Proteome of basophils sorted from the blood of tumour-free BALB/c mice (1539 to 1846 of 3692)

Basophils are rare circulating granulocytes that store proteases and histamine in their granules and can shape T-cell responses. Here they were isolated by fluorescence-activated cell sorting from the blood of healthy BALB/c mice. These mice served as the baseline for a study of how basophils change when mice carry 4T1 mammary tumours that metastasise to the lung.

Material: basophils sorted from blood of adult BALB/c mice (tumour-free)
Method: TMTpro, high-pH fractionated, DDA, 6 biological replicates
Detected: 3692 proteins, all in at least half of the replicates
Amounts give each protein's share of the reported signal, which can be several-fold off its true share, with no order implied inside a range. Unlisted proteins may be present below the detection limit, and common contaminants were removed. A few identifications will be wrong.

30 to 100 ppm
symbol,accession,protein name
Aak1,Q3UHJ0,AP2-associated protein kinase 1
Abcd3,P55096,ATP-binding cassette sub-family D member 3
Acbd3,A0A0R4J079,Golgi resident protein GCP60
Acp1,Q9D358,Low molecular weight phosphotyrosine protein phosphatase
Acsl5,Q8JZR0,Long-chain-fatty-acid--CoA ligase 5
Acss1,Q99NB1,"Acetyl-coenzyme A synthetase 2-like, mitochondrial"
Adam8,Q05910,Disintegrin and metalloproteinase domain-containing protein 8
Adgre5,E9QJS7,Adhesion G protein-coupled receptor E5
Ado,A0AA74KTB8,2-aminoethanethiol dioxygenase
Ago2,Q8CJG0,Protein argonaute-2
Ahctf1,Q8CJF7,Protein ELYS
Aimp1,Q3UZG4,Aminoacyl tRNA synthetase complex-interacting multifunctional protein 1
Aip,O08915,AH receptor-interacting protein
Akap8,Q9DBR0,A-kinase anchor protein 8
Akr1c13,Q8VC28,Aldo-keto reductase family 1 member C13
Akr1c18,Q8K023,Aldo-keto reductase family 1 member C18
Aldh16a1,A0A1B0GSU0,Aldehyde dehydrogenase family 16 member A1
Aldh18a1,Q9Z110,Delta-1-pyrroline-5-carboxylate synthase
Aldh1l1,Q8R0Y6,Cytosolic 10-formyltetrahydrofolate dehydrogenase
Apoe,P08226,Apolipoprotein E
Apool,Q78IK4,MICOS complex subunit Mic27
Arap1,Q4LDD4,"Arf-GAP with Rho-GAP domain, ANK repeat and PH domain-containing protein 1"
Arg1,Q61176,Arginase-1
Arhgap9,Q1HDU4,ArhGAP9
Arid1a,E9QAQ7,AT-rich interaction domain 1A
Arih1,Q9Z1K5,E3 ubiquitin-protein ligase ARIH1
Arpc1a,Q9R0Q6,Actin-related protein 2/3 complex subunit 1A
Arpc5l,Q9D898,Actin-related protein 2/3 complex subunit 5-like protein
Atp13a1,Q9EPE9,Endoplasmic reticulum transmembrane helix translocase
Atp2b4,Q6Q477,Plasma membrane calcium-transporting ATPase 4
Atp6v1h,Q8BVE3,V-type proton ATPase subunit H
Bag1,F6TCF9,BAG family molecular chaperone regulator 1
Bcas2,Q9D287,Pre-mRNA-splicing factor SPF27
Btf3,Q64152,Transcription factor BTF3
Cald1,E9QA15,Caldesmon 1
Carhsp1,Q9CR86,Calcium-regulated heat stable protein 1
Casp8,A0A087WQT6,Caspase-8
Ccdc124,Q9D8X2,Coiled-coil domain-containing protein 124
Ccr1,P51675,C-C chemokine receptor type 1
Cdc73,Q8JZM7,Parafibromin
Cdipt,Q8VDP6,CDP-diacylglycerol--inositol 3-phosphatidyltransferase
Cdk2ap2,Q9CPY4,Cyclin-dependent kinase 2-associated protein 2
Cdkn2aip,Q8BI72,CDKN2A-interacting protein
Chmp2a,Q9DB34,Charged multivesicular body protein 2a
Chordc1,Q9D1P4,Cysteine and histidine-rich domain-containing protein 1
Clic4,Q9QYB1,Chloride intracellular channel protein 4
Cltb,Q6IRU5,Clathrin light chain B
Cops2,P61202,COP9 signalosome complex subunit 2
Cpox,P36552,"Oxygen-dependent coproporphyrinogen-III oxidase, mitochondrial"
Cpsf7,Q8BTV2,Cleavage and polyadenylation specificity factor subunit 7
Cryl1,Q99KP3,Lambda-crystallin homolog
Csf2rb2,P26954,Interleukin-3 receptor class 2 subunit beta
Csnk2a1,Q60737,Casein kinase II subunit alpha
Cst3,P21460,Cystatin-C
Cstf3,Q99LI7,Cleavage stimulation factor subunit 3
Ctbp1,O88712,C-terminal-binding protein 1
Ctla2a,P12399,Protein CTLA-2-alpha
Ctnnb1,Q02248,Catenin beta-1
Cul1,Q9WTX6,Cullin-1
Cwc22,Q8C5N3,Pre-mRNA-splicing factor CWC22 homolog
Cyb5a,P56395,Cytochrome b5
Dcaf7,P61963,DDB1- and CUL4-associated factor 7
Dctn5,Q9QZB9,Dynactin subunit 5
Ddx6,P54823,Probable ATP-dependent RNA helicase DDX6
Dis3,Q9CSH3,Exosome complex exonuclease RRP44
Dnajb1,Q9QYJ3,DnaJ homolog subfamily B member 1
Dnajc5,P60904,DnaJ homolog subfamily C member 5
Dpf2,D3Z5N6,Double PHD fingers 2
Dpm1,O70152,Dolichol-phosphate mannosyltransferase subunit 1
Dpp7,Q9ET22,Dipeptidyl peptidase 2
Drg1,P32233,Developmentally-regulated GTP-binding protein 1
Dynll2,Q9D0M5,"Dynein light chain 2, cytoplasmic"
Edc4,G5E896,Enhancer of mRNA-decapping protein 4
Eefsec,Q9JHW4,Selenocysteine-specific elongation factor
Ehd4,Q9EQP2,EH domain-containing protein 4
Eif3f,Q9DCH4,Eukaryotic translation initiation factor 3 subunit F
Eif3k,Q9DBZ5,Eukaryotic translation initiation factor 3 subunit K
Eif3m,Q99JX4,Eukaryotic translation initiation factor 3 subunit M
Eif4a2,P10630,Eukaryotic initiation factor 4A-II
Eloc,A0A087WNT1,Elongin-C
Emb,P21995,Embigin
Emd,O08579,Emerin
Eml3,Q8VC03,Echinoderm microtubule-associated protein-like 3
Enpp4,Q8BTJ4,Bis(5'-adenosyl)-triphosphatase enpp4
Epn1,Q80VP1,Epsin-1
Fam76a,Q922G2,Protein FAM76A
Fam98b,Q80VD1,Protein FAM98B
Far1,Q922J9,Fatty acyl-CoA reductase 1
Frg1,P97376,Protein FRG1
Fuca2,Q99KR8,Plasma alpha-L-fucosidase
Fxr1,Q61584,RNA-binding protein FXR1
G3bp1,P97855,Ras GTPase-activating protein-binding protein 1
Gaa,P70699,Lysosomal alpha-glucosidase
Gabarap,Q9DCD6,Gamma-aminobutyric acid receptor-associated protein
Galnt7,Q80VA0,N-acetylgalactosaminyltransferase 7
Gba1,P17439,Lysosomal acid glucosylceramidase
Gclm,O09172,Glutamate--cysteine ligase regulatory subunit
Gdi1,P50396,Rab GDP dissociation inhibitor alpha
Get3,O54984,ATPase GET3
Gimap1,Q3TFI6,"GTPase, IMAP family member 1"
Glrx5,Q80Y14,"Glutaredoxin-related protein 5, mitochondrial"
Gmpr2,Q99L27,GMP reductase 2
Gnb4,P29387,Guanine nucleotide-binding protein subunit beta-4
Golga2,A0A6I8MX07,Golgin A2
Golgb1,E9PVZ8,Golgin B1
Gp1bb,B2RR03,Platelet glycoprotein Ib beta chain
Gtf2b,P62915,Transcription initiation factor IIB
Gtf2f1,Q3THK3,General transcription factor IIF subunit 1
Gypc,Q78HU7,Glycophorin-C
Hacd3,Q8K2C9,Very-long-chain (3R)-3-hydroxyacyl-CoA dehydratase 3
Hibch,Q8QZS1,"3-hydroxyisobutyryl-CoA hydrolase, mitochondrial"
Hm13,Q9D8V0,Signal peptide peptidase
Hnrnph2,P70333,Heterogeneous nuclear ribonucleoprotein H2
Hp,Q61646,Haptoglobin
Hsd17b10,A2AFQ2,3-hydroxyacyl-CoA dehydrogenase type-2
Huwe1,A2AFQ0,E3 ubiquitin-protein ligase HUWE1
Ifi204,P0DOV2,Interferon-activable protein 204
Ifitm2,Q99J93,Interferon-induced transmembrane protein 2
Ighg2b,A0A0A6YVP0,Immunoglobulin heavy constant gamma 2B
Ighg2c,F6TQW2,Immunoglobulin heavy constant gamma 2C
Igkv1-135,A0A0B4J1H7,Immunoglobulin kappa variable 1-135
Igkv6-32,A0A140T8N9,Immunoglobulin kappa variable 6-32
Ikbkb,O88351,Inhibitor of nuclear factor kappa-B kinase subunit beta
Impdh2,P24547,Inosine-5'-monophosphate dehydrogenase 2
Inf2,E9QLA5,Inverted formin-2
Inpp5k,Q8C5L6,Inositol polyphosphate 5-phosphatase K
Iqgap2,Q3UQ44,Ras GTPase-activating-like protein IQGAP2
Itga6,Q61739,Integrin alpha-6
Itpr2,Q9Z329,"Inositol 1,4,5-trisphosphate-gated calcium channel ITPR2"
Jpt1,P97825,Jupiter microtubule associated homolog 1
L1cam,Q6PGJ3,Neural cell adhesion molecule L1
Larp7,Q05CL8,La-related protein 7
Ldhb,A0A6I8MX27,L-lactate dehydrogenase
Lgalsl,Q8VED9,Galectin-related protein
Lilrb4a,Q64281,Leukocyte immunoglobulin-like receptor subfamily B member 4A
Lnpk,Q7TQ95,Endoplasmic reticulum junction formation protein lunapark
Lpcat3,Q91V01,Lysophospholipid acyltransferase 5
Lrp1,A0A0R4J0I9,Prolow-density lipoprotein receptor-related protein 1
Lrpprc,Q6PB66,"Leucine-rich PPR motif-containing protein, mitochondrial"
Lrrc47,E9PV22,Leucine-rich repeat-containing protein 47
Lrrfip2,A0A668KLE1,Leucine-rich repeat flightless-interacting protein 2
Lsm14a,Q8K2F8,Protein LSM14 homolog A
Ltf,P08071,Lactotransferrin
Lyar,Q08288,Cell growth-regulating nucleolar protein
Lypla1,P97823,Acyl-protein thioesterase 1
Lyz1,P17897,Lysozyme C-1
Map2k3,O09110,Dual specificity mitogen-activated protein kinase kinase 3
Map2k4,P47809,Dual specificity mitogen-activated protein kinase kinase 4
Mapkapk2,P49138,MAP kinase-activated protein kinase 2
Memo1,Q91VH6,Protein MEMO1
Mien1,Q9CQ86,Migration and invasion enhancer 1
Mmrn1,B2RPV6,Multimerin-1
Mri1,Q9CQT1,Methylthioribose-1-phosphate isomerase
Msra,Q9D6Y7,Mitochondrial peptide methionine sulfoxide reductase
Mtm1,Q9Z2C5,Myotubularin
Mug1,P28665,Murinoglobulin-1
Myh10,Q3UH59,Myosin-10
Myl12a,Q6ZWQ9,"Myosin, light chain 12A, regulatory, non-sarcomeric"
Myo1b,Q7TQD7,Unconventional myosin-Ib
Naca,P70670,"Nascent polypeptide-associated complex subunit alpha, muscle-specific form"
Nampt,Q99KQ4,Nicotinamide phosphoribosyltransferase
Napsa,O09043,Napsin-A
Nat2,P50295,Arylamine N-acetyltransferase 2
Ncbp2,Q9CQ49,Nuclear cap-binding protein subunit 2
Ndufb10,Q9DCS9,NADH dehydrogenase [ubiquinone] 1 beta subcomplex subunit 10
Ndufs4,E9QPX3,"NADH dehydrogenase [ubiquinone] iron-sulfur protein 4, mitochondrial"
Necap2,Q9D1J1,Adaptin ear-binding coat-associated protein 2
Nipbl,Q6KCD5,Nipped-B-like protein
Nipsnap2,O55126,Protein NipSnap homolog 2
Nolc1,A0A286YDV7,Nucleolar and coiled-body phosphoprotein 1
Npm3,Q9CPP0,Nucleoplasmin-3
Nrdc,A2A9Q2,Nardilysin
Nrm,Q8VC65,Nurim
Nt5c3b,Q3UFY7,7-methylguanosine phosphate-specific 5'-nucleotidase
Nt5e,Q61503,5'-nucleotidase
Nub1,A0A0G2JGQ4,NEDD8 ultimate buster 1
Nup50,Q9JIH2,Nuclear pore complex protein Nup50
Nxf1,Q99JX7,Nuclear RNA export factor 1
Ociad1,Q9CRD0,OCIA domain-containing protein 1
Os9,Q8K2C7,Protein OS-9
Parvg,E9PYG5,Gamma-parvin
Pbrm1,F8VQD1,Protein polybromo-1
Pck2,A0A0R4J0G0,Phosphoenolpyruvate carboxykinase
Pcnp,F8WI88,PEST proteolytic signal-containing nuclear protein
Pcyt1a,P49586,Choline-phosphate cytidylyltransferase A
Pdk3,Q922H2,"[Pyruvate dehydrogenase (acetyl-transferring)] kinase isozyme 3, mitochondrial"
Pdlim5,Q8CI51,PDZ and LIM domain protein 5
Pdlim7,Q3TJD7,PDZ and LIM domain protein 7
Pfdn1,Q9CQF7,Prefoldin subunit 1
Pgam5,Q8BX10,"Serine/threonine-protein phosphatase PGAM5, mitochondrial"
Pgm3,Q9CYR6,Phosphoacetylglucosamine mutase
Pgp,Q8CHP8,Glycerol-3-phosphate phosphatase
Pik3cd,Q3T9Y0,"Phosphatidylinositol 4,5-bisphosphate 3-kinase catalytic subunit delta isoform"
Plbd2,Q3TCN2,Putative phospholipase B-like 2
Pld4,Q8BG07,5'-3' exonuclease PLD4
Plgrkt,Q9D3P8,Plasminogen receptor (KT)
Plpbp,A0A1B0GRP7,Pyridoxal phosphate-binding protein
Plrg1,Q922V4,Pleiotropic regulator 1
Pls3,B1AX58,Plastin-3
Polr2e,Q80UW8,"DNA-directed RNA polymerases I, II, and III subunit RPABC1"
Ppl,Q9R269,Periplakin
Ppm1b,Q99NF7,Protein phosphatase 1B
Ppp1cc,P63087,Serine/threonine-protein phosphatase PP1-gamma catalytic subunit
Ppp1r10,Q80W00,Serine/threonine-protein phosphatase 1 regulatory subunit 10
Ppp1r9b,Q6R891,Neurabin-2
Ppp2r5c,Q60996,Serine/threonine-protein phosphatase 2A 56 kDa regulatory subunit gamma isoform
Ppp3r1,Q63810,Calcineurin subunit B type 1
Ppp6r3,G5E8R4,"Protein phosphatase 6, regulatory subunit 3"
Preb,Q9WUQ2,Guanine nucleotide-exchange factor SEC12
Prkaa1,Q5EG47,5'-AMP-activated protein kinase catalytic subunit alpha-1
Prkaca,P05132,cAMP-dependent protein kinase catalytic subunit alpha
Prkar2b,P31324,cAMP-dependent protein kinase type II-beta regulatory subunit
Prpf38b,Q80SY5,Pre-mRNA-splicing factor 38B
Prpf4,Q9DAW6,U4/U6 small nuclear ribonucleoprotein Prp4
Psme3,P61290,Proteasome activator complex subunit 3
Psme3ip1,Q91WE2,PSME3-interacting protein
Pspc1,Q8R326,Paraspeckle component 1
Ptgr2,Q8VDQ1,Prostaglandin reductase 2
Ptpn1,P35821,Tyrosine-protein phosphatase non-receptor type 1
Pttg1ip,Q8R143,Pituitary tumor-transforming gene 1 protein-interacting protein
Pycr2,Q922Q4,Pyrroline-5-carboxylate reductase 2
Q9D937,Q9D937,Uncharacterized protein C11orf98 homolog
Rab27b,Q99P58,Ras-related protein Rab-27B
Rab4a,P56371,Ras-related protein Rab-4A
Rab4b,Q91ZR1,Ras-related protein Rab-4B
Rab5b,P61021,Ras-related protein Rab-5B
Rap2c,Q8BU31,Ras-related protein Rap-2c
Rbbp4,Q60972,Histone-binding protein RBBP4
Rbbp6,P97868,E3 ubiquitin-protein ligase RBBP6
Rbm17,Q8JZX4,Splicing factor 45
Rgs19,B7ZCT1,Regulator of G-protein signaling 19
Rida,P52760,2-iminobutanoate/2-iminopropanoate deaminase
Rnasel,Q05921,2-5A-dependent ribonuclease
Rngtt,O55236,mRNA-capping enzyme
Rnmt,Q9D0L8,mRNA cap guanine-N(7) methyltransferase
Rpa2,Q62193,Replication protein A 32 kDa subunit
Rpl22l1,Q9D7S7,Ribosomal protein eL22-like 1
Rpl37a,P61514,Large ribosomal subunit protein eL43
Rtn4,Q99P72,Reticulon-4
S100a6,P14069,Protein S100-A6
Safb2,Q80YR5,Scaffold attachment factor B2
Sash3,Q8K352,SAM and SH3 domain-containing protein 3
Scfd1,Q8BRF7,Sec1 family domain-containing protein 1
Sel1l,Q9Z2G6,Protein sel-1 homolog 1
Selenof,A0A0R4J0K1,Selenoprotein F
Serpina1b,P22599,Alpha-1-antitrypsin 1-2
Serpinb6a,F8WIV2,Serpin B6
Sh3gl1,Q62419,Endophilin-A2
Slc25a20,Q9Z2Z6,Mitochondrial carnitine/acylcarnitine carrier protein
Slc25a4,P48962,ADP/ATP translocase 1
Slc43a1,G3X8X3,"Solute carrier family 43, member 1"
Smap,Q9R0P4,Small acidic protein
Smarcc1,P97496,SWI/SNF complex subunit SMARCC1
Sms,P97355,Spermine synthase
Snap23,Q9D3L3,Synaptosomal-associated protein
Snrpc,A0A3B2WCR6,U1 small nuclear ribonucleoprotein C
Snrpf,P62307,Small nuclear ribonucleoprotein F
Snx5,Q9D8U8,Sorting nexin-5
Spryd4,Q91WK1,SPRY domain-containing protein 4
Srp9,P49962,Signal recognition particle 9 kDa protein
Srpk1,O70551,SRSF protein kinase 1
Stim1,A0A1B0GRA5,Stromal interaction molecule 1
Stk24,Q99KH8,Serine/threonine-protein kinase 24
Stx12,Q9ER00,Syntaxin-12
Sugt1,Q9CX34,Protein SGT1 homolog
Sytl3,Q99N48,Synaptotagmin-like protein 3
Tbc1d9b,Q5SVR0,TBC1 domain family member 9B
Thoc1,Q8R3N6,THO complex subunit 1
Thy1,P01831,Thy-1 membrane glycoprotein
Tial1,P70318,Nucleolysin TIAR
Timm10,P62073,Mitochondrial import inner membrane translocase subunit Tim10
Timp3,P39876,Metalloproteinase inhibitor 3
Tln2,A0A1L1SQ51,Talin 2
Tm9sf2,P58021,Transmembrane 9 superfamily member 2
Tmed3,Q78IS1,Transmembrane emp24 domain-containing protein 3
Tmem33,Q9CR67,Transmembrane protein 33
Tmod1,P49813,Tropomodulin-1
Tnfaip8,D3Z312,Tumor necrosis factor alpha-induced protein 8
Tnik,B2RQ80,non-specific serine/threonine protein kinase
Top2a,Q01320,DNA topoisomerase 2-alpha
Tpd52l2,A2AUD5,Tumor protein D52-like 2
Trappc3,O55013,Trafficking protein particle complex subunit 3
Trir,Q9D735,Telomerase RNA component interacting RNase
Trnt1,Q8K1J6,"CCA tRNA nucleotidyltransferase 1, mitochondrial"
Ttn,A0A5K1VVQ9,Titin
Tuba8,Q9JJZ2,Tubulin alpha-8 chain
Uap1l1,Q3TW96,UDP-N-acetylhexosamine pyrophosphorylase-like protein 1
Uba6,Q8C7R4,Ubiquitin-like modifier-activating enzyme 6
Ube2d2,P62838,Ubiquitin-conjugating enzyme E2 D2
Ube2k,P61087,Ubiquitin-conjugating enzyme E2 K
Uchl5,Q9WUP7,Ubiquitin carboxyl-terminal hydrolase isozyme L5
Ufm1,P61961,Ubiquitin-fold modifier 1
Usf1,Q61069,Upstream stimulatory factor 1
Usp15,Q8R5H1,Ubiquitin carboxyl-terminal hydrolase 15
Usp39,Q3TIX9,Ubiquitin carboxyl-terminal hydrolase 39
Usp4,P35123,Ubiquitin carboxyl-terminal hydrolase 4
Vps25,A2A4J8,Vacuolar protein-sorting-associated protein 25
Vps28,Q9D1C8,Vacuolar protein sorting-associated protein 28 homolog
Vps36,Q91XD6,Vacuolar protein-sorting-associated protein 36
Vrk3,Q8K3G5,Serine/threonine-protein kinase VRK3
Vsir,A0A171EBK7,V-set immunoregulatory receptor
Wnk1,P83741,Serine/threonine-protein kinase WNK1
Xab2,Q9DCD2,Pre-mRNA-splicing factor SYF1
Zc3h15,Q3TIV5,Zinc finger CCCH domain-containing protein 15
Zc3h18,G3X8T2,Zinc finger CCCH-type containing 18
Zc3h4,Q6ZPZ3,Zinc finger CCCH domain-containing protein 4
Zfp638,E9QML5,Zinc finger protein 638
Zfr,O88532,Zinc finger RNA-binding protein